Title: EIF1, Eukaryotic translation initiation factor 1, Gallus gallus

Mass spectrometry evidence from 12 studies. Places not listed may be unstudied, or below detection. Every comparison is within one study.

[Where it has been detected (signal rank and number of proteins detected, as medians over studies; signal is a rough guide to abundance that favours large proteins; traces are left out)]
* midbrain | #440 of 5800 (1 study)
* breast muscle | #350 of 1300 (1 study)
* DT40 cells | #820 of 5100 (2 studies, 740 to 910)
* liver | #870 of 3300 (2 studies, 790 to 960)
* skeletal muscle | #580 of 1000 (1 study)
* egg tooth | #690 of 1400 (1 study)
* brain | #1600 of 6300 (1 study)
* chondrogenic micromass culture | #1600 of 5900 (1 study)
* upper beak epithelium | #900 of 1500 (1 study)
* embryonic fibroblasts | #1400 of 2300 (1 study)
* DF-1 cells | #2000 of 2800 (1 study)
* bursa of Fabricius (Gallus gallus with Reticuloendotheliosis virus) | #3000 of 5600 (1 study)

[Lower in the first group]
* chondrogenic micromass cultures from chicken embryonic limb bud chondroprogenitor cells; day 15 vs day 1 of chondrogenic culture: 2.2-fold (n=3)
* chondrogenic micromass cultures from chicken embryonic limb bud chondroprogenitor cells; day 6 vs day 1 of chondrogenic culture: 3.2-fold (n=3)